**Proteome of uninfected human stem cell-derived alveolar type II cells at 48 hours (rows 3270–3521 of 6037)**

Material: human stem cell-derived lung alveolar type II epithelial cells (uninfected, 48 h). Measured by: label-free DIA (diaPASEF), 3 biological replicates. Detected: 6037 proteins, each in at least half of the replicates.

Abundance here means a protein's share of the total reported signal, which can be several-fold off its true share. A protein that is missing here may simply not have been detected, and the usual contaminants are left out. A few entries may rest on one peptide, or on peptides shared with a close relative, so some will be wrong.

| Rank | Gene name | Protein | Abundance (ppm) | Seen in |
| --- | --- | --- | --- | --- |
| 3270 | HTATSF1 | 17S U2 SnRNP complex component HTATSF1 | 32 | 3/3 |
| 3271 | SNRPD1 | Small nuclear ribonucleoprotein Sm D1 | 32 | 3/3 |
| 3272 | GMPS | GMP synthase [glutamine-hydrolyzing] | 32 | 3/3 |
| 3273 | TRAPPC2L | Trafficking protein particle complex subunit 2-like protein | 32 | 3/3 |
| 3274 | FAM91A1 | Protein FAM91A1 | 32 | 3/3 |
| 3275 | SYNGR2 | Synaptogyrin-2 | 32 | 3/3 |
| 3276 | MTIF2 | Translation initiation factor IF-2, mitochondrial | 32 | 3/3 |
| 3277 | RHOC | Rho-related GTP-binding protein RhoC | 32 | 3/3 |
| 3278 | POLR2K | DNA-directed RNA polymerases I, II, and III subunit RPABC4 | 32 | 3/3 |
| 3279 | STAMBP | STAM-binding protein | 32 | 3/3 |
| 3280 | MRPL27 | Large ribosomal subunit protein bL27m | 32 | 3/3 |
| 3281 | MSRB2 | Methionine-R-sulfoxide reductase B2, mitochondrial | 32 | 3/3 |
| 3282 | S100A16 | Protein S100-A16 | 32 | 3/3 |
| 3283 | BOLA3 | BolA-like protein 3 | 32 | 3/3 |
| 3284 | TXLNA | Alpha-taxilin | 32 | 3/3 |
| 3285 | GNPTG | N-acetylglucosamine-1-phosphotransferase subunit gamma | 32 | 3/3 |
| 3286 | CTPS1 | CTP synthase 1 | 32 | 3/3 |
| 3287 | ASL | Argininosuccinate lyase | 32 | 3/3 |
| 3288 | TAPBP | Tapasin | 32 | 3/3 |
| 3289 | NHLRC2 | NHL repeat-containing protein 2 | 32 | 3/3 |
| 3290 | ALG9 | Alpha-1,2-mannosyltransferase ALG9 | 32 | 3/3 |
| 3291 | ELAC2 | Zinc phosphodiesterase ELAC protein 2 | 32 | 3/3 |
| 3292 | ISYNA1 | Inositol-3-phosphate synthase 1 | 32 | 3/3 |
| 3293 | MYOM1 | Myomesin-1 | 32 | 3/3 |
| 3294 | RSL24D1 | Probable ribosome biogenesis protein RLP24 | 32 | 3/3 |
| 3295 | CRACR2B | EF-hand calcium-binding domain-containing protein 4A | 32 | 3/3 |
| 3296 | IGFBP7 | Insulin-like growth factor-binding protein 7 | 32 | 3/3 |
| 3297 | HSD17B11 | Estradiol 17-beta-dehydrogenase 11 | 32 | 3/3 |
| 3298 | MRPL44 | Large ribosomal subunit protein mL44 | 32 | 3/3 |
| 3299 | FBP2 | Fructose-1,6-bisphosphatase isozyme 2 | 32 | 3/3 |
| 3300 | KCT2 | Keratinocyte-associated transmembrane protein 2 | 32 | 3/3 |
| 3301 | LANCL1 | Glutathione S-transferase LANCL1 | 31 | 3/3 |
| 3302 | SUSD2 | Sushi domain-containing protein 2 | 31 | 3/3 |
| 3303 | RPS6KB1 | Ribosomal protein S6 kinase beta-1 | 31 | 3/3 |
| 3304 | NELFE | Negative elongation factor E | 31 | 3/3 |
| 3305 | CNNM3 | Metal transporter CNNM3 | 31 | 3/3 |
| 3306 | DNAJC7 | DnaJ homolog subfamily C member 7 | 31 | 3/3 |
| 3307 | AIP | AH receptor-interacting protein | 31 | 3/3 |
| 3308 | FBLN5 | Fibulin-5 | 31 | 3/3 |
| 3309 | BAIAP2 | BAR/IMD domain-containing adapter protein 2 | 31 | 3/3 |
| 3310 | ZNF362 | Zinc finger protein 362 | 31 | 3/3 |
| 3311 | TATDN1 | Deoxyribonuclease TATDN1 | 31 | 3/3 |
| 3312 | NUP160 | Nuclear pore complex protein Nup160 | 31 | 3/3 |
| 3313 | PIEZO1 | Piezo-type mechanosensitive ion channel component 1 | 31 | 3/3 |
| 3314 | BORCS6 | BLOC-1-related complex subunit 6 | 31 | 3/3 |
| 3315 | MRPS18C | Small ribosomal subunit protein bS18m | 31 | 3/3 |
| 3316 | ACP6 | Lysophosphatidic acid phosphatase type 6 | 31 | 3/3 |
| 3317 | INTS8 | Integrator complex subunit 8 | 31 | 3/3 |
| 3318 | DMAC1 | Distal membrane-arm assembly complex protein 1 | 31 | 3/3 |
| 3319 | SMN1 | Survival motor neuron protein | 31 | 3/3 |
| 3320 | FOXP1 | Forkhead box protein P1 | 31 | 3/3 |
| 3321 | VARS2 | Valine--tRNA ligase, mitochondrial | 31 | 3/3 |
| 3322 | KCTD12 | BTB/POZ domain-containing protein KCTD12 | 31 | 3/3 |
| 3323 | EIF2B4 | Translation initiation factor eIF2B subunit delta | 31 | 3/3 |
| 3324 | NAP1L5 | Nucleosome assembly protein 1-like 5 | 31 | 3/3 |
| 3325 | AKR1C3 | Aldo-keto reductase family 1 member C3 | 31 | 3/3 |
| 3326 | MMP7 | Matrilysin | 31 | 3/3 |
| 3327 | ABCF3 | ATP-binding cassette sub-family F member 3 | 31 | 3/3 |
| 3328 | FKBP1B | Peptidyl-prolyl cis-trans isomerase FKBP1B | 31 | 3/3 |
| 3329 | TPMT | Thiopurine S-methyltransferase | 31 | 3/3 |
| 3330 | FAM98C | Protein FAM98C | 31 | 3/3 |
| 3331 | TMEM11 | Transmembrane protein 11, mitochondrial | 31 | 3/3 |
| 3332 | CLDN7 | Claudin-7 | 31 | 3/3 |
| 3333 | RBM42 | RNA-binding protein 42 | 31 | 3/3 |
| 3334 | YTHDF3 | YTH domain-containing family protein 3 | 31 | 3/3 |
| 3335 | IVL | Involucrin | 31 | 3/3 |
| 3336 | UBXN6 | UBX domain-containing protein 6 | 31 | 3/3 |
| 3337 | EXOSC1 | Exosome complex component CSL4 | 31 | 3/3 |
| 3338 | ATP11A | Phospholipid-transporting ATPase IH | 31 | 3/3 |
| 3339 | DHRS4 | Dehydrogenase/reductase SDR family member 4 | 31 | 3/3 |
| 3340 | KREMEN1 | Kremen protein 1 | 31 | 3/3 |
| 3341 | HSCB | Iron-sulfur cluster co-chaperone protein HscB | 31 | 3/3 |
| 3342 | NBN | Nibrin | 31 | 3/3 |
| 3343 | RPA2 | Replication protein A 32 kDa subunit | 31 | 3/3 |
| 3344 | UMPS | Uridine 5'-monophosphate synthase | 31 | 3/3 |
| 3345 | MFAP2 | Microfibrillar-associated protein 2 | 31 | 3/3 |
| 3346 | AUH | Methylglutaconyl-CoA hydratase, mitochondrial | 31 | 3/3 |
| 3347 | DAPK1 | Death-associated protein kinase 1 | 31 | 3/3 |
| 3348 | BAAT | Bile acid-CoA:amino acid N-acyltransferase | 31 | 3/3 |
| 3349 | ADD3 | Gamma-adducin | 31 | 3/3 |
| 3350 | TNFAIP2 | Tumor necrosis factor alpha-induced protein 2 | 31 | 3/3 |
| 3351 | LIMK2 | LIM domain kinase 2 | 31 | 3/3 |
| 3352 | PLRG1 | Pleiotropic regulator 1 | 31 | 3/3 |
| 3353 | RNASEH2A | Ribonuclease H2 subunit A | 31 | 3/3 |
| 3354 | RFC2 | Replication factor C subunit 2 | 31 | 3/3 |
| 3355 | RPL35A | Large ribosomal subunit protein eL33 | 31 | 3/3 |
| 3356 | H1-1 | Histone H1.1 | 31 | 3/3 |
| 3357 | MRS2 | Magnesium transporter MRS2 homolog, mitochondrial | 31 | 3/3 |
| 3358 | PPP6C | Serine/threonine-protein phosphatase 6 catalytic subunit | 31 | 3/3 |
| 3359 | VWA1 | von Willebrand factor A domain-containing protein 1 | 30 | 3/3 |
| 3360 | ABCC5 | ATP-binding cassette sub-family C member 5 | 30 | 3/3 |
| 3361 | DPP9 | Dipeptidyl peptidase 9 | 30 | 3/3 |
| 3362 | UPK3BL1/UPK3BL2 | Uroplakin-3b-like protein 1 | 30 | 3/3 |
| 3363 | ZMYND11 | Zinc finger MYND domain-containing protein 11 | 30 | 3/3 |
| 3364 | NXT1 | NTF2-related export protein 1 | 30 | 3/3 |
| 3365 | CCS | Copper chaperone for superoxide dismutase | 30 | 3/3 |
| 3366 | NRCAM | Neuronal cell adhesion molecule | 30 | 3/3 |
| 3367 | MAP1S | Microtubule-associated protein 1S | 30 | 3/3 |
| 3368 | RBM5 | RNA-binding protein 5 | 30 | 3/3 |
| 3369 | COMMD2 | COMM domain-containing protein 2 | 30 | 3/3 |
| 3370 | COIL | Coilin | 30 | 3/3 |
| 3371 | RHEB | GTP-binding protein Rheb | 30 | 3/3 |
| 3372 | SLC39A7 | Zinc transporter SLC39A7 | 30 | 3/3 |
| 3373 | ATE1 | Arginyl-tRNA--protein transferase 1 | 30 | 3/3 |
| 3374 | HLA-A | HLA class I histocompatibility antigen, A alpha chain | 30 | 3/3 |
| 3375 | WDR5 | WD repeat-containing protein 5 | 30 | 3/3 |
| 3376 | CYTH2 | Cytohesin-2 | 30 | 3/3 |
| 3377 | ERAP2 | Endoplasmic reticulum aminopeptidase 2 | 30 | 3/3 |
| 3378 | DNAJC17 | DnaJ homolog subfamily C member 17 | 30 | 3/3 |
| 3379 | CLIC5 | Chloride intracellular channel protein 5 | 30 | 3/3 |
| 3380 | UBE4A | Ubiquitin conjugation factor E4 A | 30 | 3/3 |
| 3381 | TRIM21 | E3 ubiquitin-protein ligase TRIM21 | 30 | 3/3 |
| 3382 | CCL20 | C-C motif chemokine 20 | 30 | 3/3 |
| 3383 | FAM83H | Protein FAM83H | 30 | 3/3 |
| 3384 | MAB21L4 | Protein mab-21-like 4 | 30 | 3/3 |
| 3385 | UBA3 | NEDD8-activating enzyme E1 catalytic subunit | 30 | 3/3 |
| 3386 | TMEM168 | Transmembrane protein 168 | 30 | 3/3 |
| 3387 | FMC1 | Protein FMC1 homolog | 30 | 3/3 |
| 3388 | OSBPL9 | Oxysterol-binding protein-related protein 9 | 30 | 3/3 |
| 3389 | BORCS7 | BLOC-1-related complex subunit 7 | 30 | 3/3 |
| 3390 | DNAJB6 | DnaJ homolog subfamily B member 6 | 30 | 3/3 |
| 3391 | SEC23B | Protein transport protein Sec23B | 30 | 3/3 |
| 3392 | CLASRP | CLK4-associating serine/arginine rich protein | 30 | 3/3 |
| 3393 | IGSF8 | Immunoglobulin superfamily member 8 | 30 | 3/3 |
| 3394 | NAA10 | N-alpha-acetyltransferase 10 | 30 | 3/3 |
| 3395 | TXNDC15 | Thioredoxin domain-containing protein 15 | 30 | 3/3 |
| 3396 | PPP4R3B | Serine/threonine-protein phosphatase 4 regulatory subunit 3B | 30 | 3/3 |
| 3397 | RCC1L | RCC1-like G exchanging factor-like protein | 30 | 3/3 |
| 3398 | AGO1 | Protein argonaute-1 | 30 | 3/3 |
| 3399 | PUDP | Pseudouridine-5'-phosphatase | 30 | 3/3 |
| 3400 | LSM8 | U6 snRNA-associated Sm-like protein LSm8 | 30 | 3/3 |
| 3401 | HDAC3 | Histone deacetylase 3 | 30 | 3/3 |
| 3402 | CENPC | Centromere protein C | 30 | 3/3 |
| 3403 | TBC1D15 | TBC1 domain family member 15 | 30 | 3/3 |
| 3404 | GLUL | Glutamine synthetase | 30 | 3/3 |
| 3405 | NAA50 | N-alpha-acetyltransferase 50 | 30 | 3/3 |
| 3406 | NFKBIB | NF-kappa-B inhibitor beta | 30 | 3/3 |
| 3407 | FRMD8 | FERM domain-containing protein 8 | 30 | 3/3 |
| 3408 | CDC73 | Parafibromin | 30 | 3/3 |
| 3409 | XIAP | E3 ubiquitin-protein ligase XIAP | 30 | 3/3 |
| 3410 | DDX6 | Probable ATP-dependent RNA helicase DDX6 | 30 | 3/3 |
| 3411 | SNX27 | Sorting nexin-27 | 30 | 3/3 |
| 3412 | MRPS33 | Small ribosomal subunit protein mS33 | 30 | 3/3 |
| 3413 | WFS1 | Wolframin | 30 | 3/3 |
| 3414 | NAB2 | NGFI-A-binding protein 2 | 30 | 3/3 |
| 3415 | PIR | Pirin | 30 | 3/3 |
| 3416 | RNF167 | E3 ubiquitin-protein ligase RNF167 | 29 | 3/3 |
| 3417 | SORD | Sorbitol dehydrogenase | 29 | 3/3 |
| 3418 | TBRG4 | FAST kinase domain-containing protein 4 | 29 | 3/3 |
| 3419 | MARVELD2 | MARVEL domain-containing protein 2 | 29 | 3/3 |
| 3420 | TLR3 | Toll-like receptor 3 | 29 | 3/3 |
| 3421 | ABHD6 | Monoacylglycerol lipase ABHD6 | 29 | 3/3 |
| 3422 | BRCC3 | Lys-63-specific deubiquitinase BRCC36 | 29 | 3/3 |
| 3423 | KDM1A | Lysine-specific histone demethylase 1A | 29 | 3/3 |
| 3424 | DYNLL2 | Dynein light chain 2, cytoplasmic | 29 | 3/3 |
| 3425 | DENND2B | DENN domain-containing protein 2B | 29 | 3/3 |
| 3426 | PTGR3 | Prostaglandin reductase 3 | 29 | 3/3 |
| 3427 | RAP2C | Ras-related protein Rap-2c | 29 | 3/3 |
| 3428 | ITFG1 | T-cell immunomodulatory protein | 29 | 3/3 |
| 3429 | EEFSEC | Selenocysteine-specific elongation factor | 29 | 3/3 |
| 3430 | CDK5RAP3 | CDK5 regulatory subunit-associated protein 3 | 29 | 3/3 |
| 3431 | ASPSCR1 | Tether containing UBX domain for GLUT4 | 29 | 3/3 |
| 3432 | GTPBP6 | Putative GTP-binding protein 6 | 29 | 3/3 |
| 3433 | PROCR | Endothelial protein C receptor | 29 | 3/3 |
| 3434 | ADGRG6 | Adhesion G-protein coupled receptor G6 | 29 | 3/3 |
| 3435 | APIP | Methylthioribulose-1-phosphate dehydratase | 29 | 3/3 |
| 3436 | APLP2 | Amyloid beta precursor like protein 2 | 29 | 3/3 |
| 3437 | SURF6 | Surfeit locus protein 6 | 29 | 3/3 |
| 3438 | USF2 | Upstream stimulatory factor 2 | 29 | 3/3 |
| 3439 | GMPR | GMP reductase 1 | 29 | 3/3 |
| 3440 | KNOP1 | Lysine-rich nucleolar protein 1 | 29 | 3/3 |
| 3441 | TMEM102 | Transmembrane protein 102 | 29 | 3/3 |
| 3442 | MGME1 | Mitochondrial genome maintenance exonuclease 1 | 29 | 3/3 |
| 3443 | VPS37B | Vacuolar protein sorting-associated protein 37B | 29 | 3/3 |
| 3444 | HACD2 | Very-long-chain (3R)-3-hydroxyacyl-CoA dehydratase 2 | 29 | 3/3 |
| 3445 | AZGP1 | Zinc-alpha-2-glycoprotein | 29 | 3/3 |
| 3446 | VPS33B | Vacuolar protein sorting-associated protein 33B | 29 | 3/3 |
| 3447 | PEX5 | Peroxisomal targeting signal 1 receptor | 29 | 3/3 |
| 3448 | FTSJ1 | tRNA (cytidine(32)/guanosine(34)-2'-O)-methyltransferase | 29 | 3/3 |
| 3449 | STXBP1 | Syntaxin-binding protein 1 | 29 | 3/3 |
| 3450 | CSTF2T | Cleavage stimulation factor subunit 2 tau variant | 29 | 3/3 |
| 3451 | SSH3 | Protein phosphatase Slingshot homolog 3 | 29 | 3/3 |
| 3452 | ADNP | Activity-dependent neuroprotector homeobox protein | 29 | 3/3 |
| 3453 | FAM118B | Protein FAM118B | 29 | 3/3 |
| 3454 | BORCS5 | BLOC-1-related complex subunit 5 | 29 | 3/3 |
| 3455 | MRPS2 | Small ribosomal subunit protein uS2m | 29 | 3/3 |
| 3456 | MPZL2 | Myelin protein zero-like protein 2 | 29 | 3/3 |
| 3457 | AKAP13 | A-kinase anchor protein 13 | 29 | 3/3 |
| 3458 | TMPRSS2 | Transmembrane protease serine 2 | 29 | 3/3 |
| 3459 | TFB1M | Dimethyladenosine transferase 1, mitochondrial | 29 | 3/3 |
| 3460 | PUM1 | Pumilio homolog 1 | 29 | 3/3 |
| 3461 | CDK5RAP2 | CDK5 regulatory subunit-associated protein 2 | 29 | 2/3 |
| 3462 | POLR1A | DNA-directed RNA polymerase I subunit RPA1 | 29 | 3/3 |
| 3463 | UBAP2 | Ubiquitin-associated protein 2 | 29 | 3/3 |
| 3464 | ASH2L | Set1/Ash2 histone methyltransferase complex subunit ASH2 | 29 | 3/3 |
| 3465 | GGACT | Gamma-glutamylaminecyclotransferase | 29 | 3/3 |
| 3466 | GLDC | Glycine dehydrogenase (decarboxylating), mitochondrial | 29 | 3/3 |
| 3467 | EIF4EBP1 | Eukaryotic translation initiation factor 4E-binding protein 1 | 29 | 3/3 |
| 3468 | SLC4A2 | Anion exchange protein 2 | 29 | 3/3 |
| 3469 | HSDL1 | Inactive hydroxysteroid dehydrogenase-like protein 1 | 29 | 3/3 |
| 3470 | EML2 | Echinoderm microtubule-associated protein-like 2 | 29 | 3/3 |
| 3471 | TM7SF3 | Transmembrane 7 superfamily member 3 | 29 | 3/3 |
| 3472 | ATXN2 | Ataxin-2 | 29 | 3/3 |
| 3473 | CHCHD4 | Mitochondrial intermembrane space import and assembly protein 40 | 29 | 3/3 |
| 3474 | NDUFAF4 | NADH dehydrogenase [ubiquinone] 1 alpha subcomplex assembly factor 4 | 29 | 3/3 |
| 3475 | AGO2 | Protein argonaute-2 | 29 | 3/3 |
| 3476 | RETSAT | All-trans-retinol 13,14-reductase | 29 | 3/3 |
| 3477 | MAN1B1 | Endoplasmic reticulum mannosyl-oligosaccharide 1,2-alpha-mannosidase | 29 | 3/3 |
| 3478 | AIM2 | Interferon-inducible protein AIM2 | 29 | 3/3 |
| 3479 | UBP1 | Upstream-binding protein 1 | 29 | 3/3 |
| 3480 | PITPNA | Phosphatidylinositol transfer protein alpha isoform | 29 | 3/3 |
| 3481 | LTBP3 | Latent-transforming growth factor beta-binding protein 3 | 29 | 3/3 |
| 3482 | BAZ2A | Bromodomain adjacent to zinc finger domain protein 2A | 29 | 3/3 |
| 3483 | ADAM9 | Disintegrin and metalloproteinase domain-containing protein 9 | 29 | 3/3 |
| 3484 | ZC3HAV1 | Zinc finger CCCH-type antiviral protein 1 | 29 | 3/3 |
| 3485 | NRF1 | Nuclear respiratory factor 1 | 29 | 3/3 |
| 3486 | GOSR2 | Golgi SNAP receptor complex member 2 | 29 | 3/3 |
| 3487 | TAX1BP3 | Tax1-binding protein 3 | 29 | 3/3 |
| 3488 | DERA | Deoxyribose-phosphate aldolase | 29 | 3/3 |
| 3489 | BCO1 | Beta,beta-carotene 15,15'-dioxygenase | 29 | 2/3 |
| 3490 | UBE2G2 | Ubiquitin-conjugating enzyme E2 G2 | 29 | 3/3 |
| 3491 | AJUBA | LIM domain-containing protein ajuba | 29 | 3/3 |
| 3492 | BRD1 | Bromodomain-containing protein 1 | 29 | 3/3 |
| 3493 | HYAL2 | Hyaluronidase-2 | 29 | 3/3 |
| 3494 | VBP1 | Prefoldin subunit 3 | 29 | 3/3 |
| 3495 | MBTPS1 | Membrane-bound transcription factor site-1 protease | 28 | 3/3 |
| 3496 | DIPK2A | Divergent protein kinase domain 2A | 28 | 3/3 |
| 3497 | CHCHD7 | Coiled-coil-helix-coiled-coil-helix domain-containing protein 7 | 28 | 3/3 |
| 3498 | PPP1R8 | Nuclear inhibitor of protein phosphatase 1 | 28 | 3/3 |
| 3499 | AUP1 | Lipid droplet-regulating VLDL assembly factor AUP1 | 28 | 3/3 |
| 3500 | RNF20 | E3 ubiquitin-protein ligase BRE1A | 28 | 3/3 |
| 3501 | NEGR1 | Neuronal growth regulator 1 | 28 | 3/3 |
| 3502 | MTHFS | 5-formyltetrahydrofolate cyclo-ligase | 28 | 3/3 |
| 3503 | PHF14 | PHD finger protein 14 | 28 | 3/3 |
| 3504 | GSTM4 | Glutathione S-transferase Mu 4 | 28 | 3/3 |
| 3505 | ARL6IP5 | PRA1 family protein 3 | 28 | 3/3 |
| 3506 | SLC27A2 | Long-chain fatty acid transport protein 2 | 28 | 3/3 |
| 3507 | ZNRD2 | Protein ZNRD2 | 28 | 3/3 |
| 3508 | MANBAL | Protein MANBAL | 28 | 3/3 |
| 3509 | FZD2 | Frizzled-2 | 28 | 3/3 |
| 3510 | UPK2 | Uroplakin-2 | 28 | 3/3 |
| 3511 | SURF4 | Surfeit locus protein 4 | 28 | 3/3 |
| 3512 | LRRC8A | Volume-regulated anion channel subunit LRRC8A | 28 | 3/3 |
| 3513 | MSH6 | DNA mismatch repair protein Msh6 | 28 | 3/3 |
| 3514 | MYCBP | c-Myc-binding protein | 28 | 3/3 |
| 3515 | ING3 | Inhibitor of growth protein 3 | 28 | 3/3 |
| 3516 | C1orf53 | Uncharacterized protein C1orf53 | 28 | 3/3 |
| 3517 | CHORDC1 | Cysteine and histidine-rich domain-containing protein 1 | 28 | 3/3 |
| 3518 | LSM1 | U6 snRNA-associated Sm-like protein LSm1 | 28 | 3/3 |
| 3519 | NXF1 | Nuclear RNA export factor 1 | 28 | 3/3 |
| 3520 | UBAC2 | Ubiquitin-associated domain-containing protein 2 | 28 | 3/3 |
| 3521 | MDP1 | Magnesium-dependent phosphatase 1 | 28 | 3/3 |